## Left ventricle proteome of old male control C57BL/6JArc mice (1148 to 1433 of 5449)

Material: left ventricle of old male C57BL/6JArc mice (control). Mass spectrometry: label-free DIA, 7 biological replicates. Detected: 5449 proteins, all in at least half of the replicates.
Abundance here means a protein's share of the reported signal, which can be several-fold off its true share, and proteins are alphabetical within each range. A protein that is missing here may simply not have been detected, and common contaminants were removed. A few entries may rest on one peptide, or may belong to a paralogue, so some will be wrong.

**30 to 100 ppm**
Aamdc; Abat; Abcb9; Acot1; Acot9; Acsl6; Acsm5; Actn1; Actn3; Akap1; Akr1e2.
Aldh1a1; Aldh1l1; Aldh9a1; Ambp; Ank2; Anxa4; Ap2a1; Ap2a2; Ap2m1; Ap2s1; Apip.
Apmap; Arpc1a; Arpc5l; Asph; Atic; Atp1b3; Atp4a; Atp6v1a; Atpaf2; Bag2; Banf1.
Bcap31; Bckdk; Bcs1l; Blvra; Bola1; Cand1; Cap1; Cap2; Capza1; Cars2; Cast.
Cd300lg; Cdipt; Cebpzos; Cenpv; Chchd7; Chmp4b; Cisd2; Ckmt1; Cops4; Cops8; Coq4.
Cox7a2l; Cpox; Cpq; Cse1l; Cst3; Cttn; Cyb5r1; Cygb; Dap3; Dctn1; Ddah2.
Ddb1; Ddost; Dhdh; Dhodh; Dhrs1; Dhx9; Dip2b; Dmac2l; Dnajb2; Dnajc11; Dnajc19.
Dnm2; Dpep1; Dsc2; Dysf; Ecsit; Eif1; Eif2s1; Eif2s3x; Eif3f; Eif3h; Eif3j1/Eif3j2.
Eif3k; Eif4e; Eml1; Etf1; Ewsr1; Fabp1; Farp2; Fbp2; Fbxo40; Fdx1; Fdxr.
Fgf1; Fkbp4; Flad1; Flot1; Fmc1; Fmo1; Fxr1; G3bp1; Galm; Gfm2; Glrx.
Glul; Gna11; Gpc1; Gsk3b; Gsr; H2-D1; Hmgn2; Hnrnpf; Hnrnpl; Hp1bp3; Hrg.
Hscb; Hspa4l; Isoc1; Itgb6; Itih2; Itpa; Kif5a; Kras; Kyat1; Lamp2; Lars2.
Lasp1; Lcp1; Ldhd; Limch1; Lman1; Lman2; Lmcd1; Lmnb2; Lmod2; Lnpep; Lpp.
Lyrm4; Map3k5; Map7d1; Mapk1; Mapre1; Mavs; Mcam; Mcur1; Mecp2; Mien1; Mpst.
Mrpl11; Mrpl23; Mrpl24; Mrpl39; Mrpl41; Mrpl47; Mrpl49; Mrps22; Mrps27; Mrps30; Mrps5.
Mrps9; Mterf2; Mtres1; Myh14; Mypn; Myzap; Nadk2; Napa; Nars1; Ncl; Nedd8.
Nherf2; Nlrx1; Nme1; Npc2; Nsfl1c; Nubpl; Nudt8; Nup155; Ogn; Oxa1l; Oxsr1.
P01644 (Ig kappa chain V-V region HP R16.7); Pabpc1; Palld; Palmd; Papln; Pcbd2; Pdcd5; Pecam1; Pitrm1; Plg; Plp2.
Pnp; Pnpt1; Popdc2; Ppm1a; Ppm1b; Ppp1ca; Ppp1r3a; Ppp1r7; Ppp3ca; Ppt1; Prep.
Prkag1; Prpf19; Psma2; Psmc1; Psmc6; Psmd4; Psmd6; Psmd7; Psmd8; Psme2; Ptpa.
Ptpn11; Pxmp2; QNG1; Rab33b; Rab5c; Rars1; Rbbp9; Rdh14; Rdx; Rhot1; Rhot2.
Rpl21; Rpl9; Rpn1; Rps10; Rps29; Rps6ka3; S100a10; Scrn2; Sdcbp; Septin2; Septin7.
Serhl; Serpind1; Sfpq; Sgta; Sh3bgrl; Sirt3; Slc12a7; Slc25a46; Slc30a9; Snd1; Snx3.
Spg7; Spryd4; Srsf2; Srsf5; Stx12; Stx7; Supv3l1; Surf1; Syngr1; Tars2; Tigar.
Timm21; Timmdc1; Tinagl1; Tkt; Tm9sf2; Tmed10; Tmem160; Tmem70; Tns2; Tom1l2; Tomm70.
Top1; Tpd52l2; Tpm4; Txlnb; Uchl1; Ucp3; Ufd1; Vps25; Vps29; Vwa5a; Yars2.